== Palmitic acid (entries 1 to 206 of 413) ==

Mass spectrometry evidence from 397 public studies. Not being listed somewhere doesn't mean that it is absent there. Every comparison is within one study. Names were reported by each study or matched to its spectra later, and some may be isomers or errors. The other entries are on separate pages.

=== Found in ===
* blood plasma (Homo sapiens) [53 studies]
* blood serum (Homo sapiens) [28 studies]
* liver (Mus musculus) [26 studies]
* blood serum (Mus musculus) [26 studies]
* blood plasma (Mus musculus) [17 studies]
* heart (Mus musculus) [13 studies]
* feces (Homo sapiens) [11 studies]
* skeletal muscle (Mus musculus) [8 studies]
* feces (Mus musculus) [8 studies]
* K562 cells (Homo sapiens) [7 studies]
* kidney (Mus musculus) [7 studies]
* cecal contents (Mus musculus) [7 studies]
* brain (Mus musculus) [6 studies]
* lung (Mus musculus) [5 studies]
* bone marrow-derived macrophages (Mus musculus) [5 studies]
* cultured cells (Escherichia coli) [4 studies]
* blood (Homo sapiens) [4 studies]
* hippocampus (Mus musculus) [4 studies]
* blood plasma (Rattus norvegicus) [4 studies]
* cultured cells (Saccharomyces cerevisiae) [4 studies]
* skeletal muscle (Bos taurus) [3 studies]
* cerebrospinal fluid (Homo sapiens) [3 studies]
* urine (Homo sapiens) [3 studies]
* skeletal muscle (Homo sapiens) [3 studies]
* liver (Homo sapiens) [3 studies]
* leaf (Lactuca sativa) [3 studies]
* RAW264.7 cells (Mus musculus) [3 studies]
* gastrocnemius muscle (Mus musculus) [3 studies]
* colon (Mus musculus) [3 studies]
* heart (Rattus norvegicus) [3 studies]
* liver (Rattus norvegicus) [3 studies]
* feces (microbial community with Homo sapiens) [3 studies]
* shoot (Arabidopsis thaliana) [2 studies]
* leaf (Arabidopsis thaliana) [2 studies]
* head (Drosophila melanogaster) [2 studies]
* MDA-MB-468 cells (Homo sapiens) [2 studies]
* fibroblasts (Homo sapiens) [2 studies]
* induced neurons (Homo sapiens) [2 studies]
* PC-3 cells (Homo sapiens) [2 studies]
* saliva (Homo sapiens) [2 studies]
* breast milk (Homo sapiens) [2 studies]
* platelets (Homo sapiens) [2 studies]
* A375 cells (Homo sapiens) [2 studies]
* red blood cells (Homo sapiens) [2 studies]
* MDA-MB-231 cells (Homo sapiens) [2 studies]
* HEK293 cells (Homo sapiens) [2 studies]
* iPSC-derived microglia (Homo sapiens) [2 studies]
* NIH-3T3 cells (Mus musculus) [2 studies]
* quadriceps muscle (Mus musculus) [2 studies]
* blood (Mus musculus) [2 studies]
* cecal contents (Mus musculus with Clostridium sporogenes) [2 studies]
* feces (Mus musculus with Clostridium sporogenes) [2 studies]
* urine (Mus musculus) [2 studies]
* red blood cells (Mus musculus) [2 studies]
* spleen (Mus musculus) [2 studies]
* cecum (Mus musculus) [2 studies]
* cerebrospinal fluid (Mus musculus) [2 studies]
* microglia (Mus musculus) [2 studies]
* cortex (Mus musculus) [2 studies]
* colon contents (Mus musculus) [2 studies]
* right ventricle (Rattus norvegicus) [2 studies]
* cultured cells (Trypanosoma brucei brucei) [2 studies]
* cultured cells (Acinetobacter johnsonii) [1 study]
* cultured cells (Acinetobacter radioresistens) [1 study]
* eggs (Aedes albopictus) [1 study]
* bulb (Allium sativum) [1 study]
* seedling (Arabidopsis thaliana) [1 study]
* seedling shoots (Arabidopsis thaliana) [1 study]
* inflorescence (Arabidopsis thaliana) [1 study]
* root (Arabidopsis thaliana) [1 study]
* cultured cells (Auxenochlorella protothecoides) [1 study]
* cultured cells (Beauveria bassiana) [1 study]
* blood serum (Bos indicus) [1 study]
* blood plasma (Bos taurus) [1 study]
* uterine fluid (Bos taurus) [1 study]
* hypocotyl explant (Brassica napus) [1 study]
* leaf (Brassica nigra) [1 study]
* cultured cells (Breviolum minutum) [1 study]
* whole animal (Caenorhabditis elegans) [1 study]
* duodenum (Canis lupus familiaris) [1 study]
* ileum (Canis lupus familiaris) [1 study]
* colon (Canis lupus familiaris) [1 study]
* rectum (Canis lupus familiaris) [1 study]
* MDCK cells (Canis lupus familiaris) [1 study]
* 1771 cells (Canis lupus familiaris) [1 study]
* 17CM98 cells (Canis lupus familiaris) [1 study]
* Abram cells (Canis lupus familiaris) [1 study]
* Angus cells (Canis lupus familiaris) [1 study]
* Bliley cells (Canis lupus familiaris) [1 study]
* C2 cells (Canis lupus familiaris) [1 study]
* CML10C2 cells (Canis lupus familiaris) [1 study]
* CML6M cells (Canis lupus familiaris) [1 study]
* CMT12 cells (Canis lupus familiaris) [1 study]
* CMT27 cells (Canis lupus familiaris) [1 study]
* CTAC cells (Canis lupus familiaris) [1 study]
* Cindy-HSA cells (Canis lupus familiaris) [1 study]
* D17 cells (Canis lupus familiaris) [1 study]
* DH82 cells (Canis lupus familiaris) [1 study]
* Den-HSA cells (Canis lupus familiaris) [1 study]
* Gracie cells (Canis lupus familiaris) [1 study]
* HMPOS cells (Canis lupus familiaris) [1 study]
* Jones cells (Canis lupus familiaris) [1 study]
* Kinsey cells (Canis lupus familiaris) [1 study]
* McKinley cells (Canis lupus familiaris) [1 study]
* Moresco cells (Canis lupus familiaris) [1 study]
* Nike cells (Canis lupus familiaris) [1 study]
* OS24 cells (Canis lupus familiaris) [1 study]
* OSA8 cells (Canis lupus familiaris) [1 study]
* PARKS cells (Canis lupus familiaris) [1 study]
* SB cells (Canis lupus familiaris) [1 study]
* STSA-1 cells (Canis lupus familiaris) [1 study]
* Tyler1 cells (Canis lupus familiaris) [1 study]
* Tyler2 cells (Canis lupus familiaris) [1 study]
* Yamane cells (Canis lupus familiaris) [1 study]
* blood plasma (Capra hircus) [1 study]
* whole larvae (Centroptilum triangulifer) [1 study]
* cultured cells (Chlamydomonas reinhardtii) [1 study]
* mother bulb (Corydalis yanhusuo) [1 study]
* son bulb (Corydalis yanhusuo) [1 study]
* CHO cells (Cricetulus griseus) [1 study]
* cultured cells (Cryptococcus neoformans) [1 study]
* larva (Danio rerio) [1 study]
* embryo (Danio rerio) [1 study]
* whole body (Drosophila melanogaster) [1 study]
* larva (Duponchelia fovealis) [1 study]
* larva (Duponchelia fovealis with Beauveria bassiana) [1 study]
* cultured cells (Eggerthella lenta) [1 study]
* fruit (Eriobotrya japonica) [1 study]
* colonized wood (Exidia glandulosa with Fagus sylvatica) [1 study]
* feces (Felis catus) [1 study]
* fruit (Fragaria x ananassa) [1 study]
* cultured cells (Fusobacterium nucleatum) [1 study]
* pancreas (Homo sapiens) [1 study]
* breast (Homo sapiens) [1 study]
* scalp (Homo sapiens) [1 study]
* keratinocytes (Homo sapiens) [1 study]
* melanoma cells (Homo sapiens) [1 study]
* sputum (Homo sapiens) [1 study]
* pancreatic cyst fluid (Homo sapiens) [1 study]
* BeWo cells (Homo sapiens) [1 study]
* pluripotent stem cells (Homo sapiens) [1 study]
* muscle (Homo sapiens) [1 study]
* cord blood plasma (Homo sapiens) [1 study]
* foreskin (Homo sapiens) [1 study]
* blood serum (Homo sapiens with Plasmodium falciparum) [1 study]
* feces (Homo sapiens with microbial community) [1 study]
* jejunum lumen (Homo sapiens) [1 study]
* 8988T cells (Homo sapiens) [1 study]
* intestinal lumen (Homo sapiens) [1 study]
* stool (Homo sapiens) [1 study]
* thyroid (Homo sapiens) [1 study]
* hPSC-derived Schwann cells (Homo sapiens) [1 study]
* fallopian tube epithelial cells (Homo sapiens) [1 study]
* ovarian cancer cells (Homo sapiens) [1 study]
* BIN-67 cells (Homo sapiens) [1 study]
* UOK262 cells (Homo sapiens) [1 study]
* amniotic fluid (Homo sapiens) [1 study]
* cerebellum (Homo sapiens) [1 study]
* inferior temporal gyrus (Homo sapiens) [1 study]
* prostate tumor xenograft (Homo sapiens with Mus musculus) [1 study]
* colorectal cancer cells (Homo sapiens) [1 study]
* rectal tumor (Homo sapiens) [1 study]
* CD8 CAR-T cells (Homo sapiens) [1 study]
* primary tumor (Homo sapiens) [1 study]
* metastatic tumor (Homo sapiens) [1 study]
* U2OS cells (Homo sapiens) [1 study]
* BT-474 cells (Homo sapiens) [1 study]
* CAL-120 cells (Homo sapiens) [1 study]
* HCC1806 cells (Homo sapiens) [1 study]
* Hs 578T cells (Homo sapiens) [1 study]
* MCF7 cells (Homo sapiens) [1 study]
* SUM159PT cells (Homo sapiens) [1 study]
* pulmonary artery smooth muscle cells (Homo sapiens) [1 study]
* colorectal tumor (Homo sapiens) [1 study]
* MDA-MB-453 cells (Homo sapiens) [1 study]
* lung tumor (Homo sapiens) [1 study]
* CAR-T cells (Homo sapiens) [1 study]
* SEM cells (Homo sapiens) [1 study]
* A375-VR cells (Homo sapiens) [1 study]
* HEK293T cells (Homo sapiens) [1 study]
* red blood cells (Homo sapiens with Babesia divergens) [1 study]
* natural killer cells (Homo sapiens) [1 study]
* HAP1 cells (Homo sapiens) [1 study]
* clear cell renal cell carcinoma (Homo sapiens) [1 study]
* kidney (Homo sapiens) [1 study]
* microglia (Homo sapiens) [1 study]
* NALM-6 cells (Homo sapiens) [1 study]
* liver (Macaca fascicularis) [1 study]
* blood serum (Macaca fascicularis) [1 study]
* hepatic portal vein serum (Macaca fascicularis) [1 study]
* blood plasma (Macaca mulatta) [1 study]
* fruit (Malus domestica) [1 study]
* pupa (Megachile rotundata) [1 study]
* brain (Mesocricetus auratus) [1 study]
* juvenile (Metacarcinus magister) [1 study]
* cultured cells (Microchloropsis gaditana) [1 study]
* blood plasma (Mirounga angustirostris) [1 study]
* cultured cells (Mortierella alpina) [1 study]
* colonized wood (Mucidula mucida with Fagus sylvatica) [1 study]
* epididymal white adipose tissue (Mus musculus) [1 study]
* intestine (Mus musculus) [1 study]
* hindbrain (Mus musculus) [1 study]
* glioblastoma neurospheres (Mus musculus) [1 study]
* placenta (Mus musculus) [1 study]
* spinal cord (Mus musculus) [1 study]
* RAW264.7 cells (Mus musculus with murine norovirus 1) [1 study]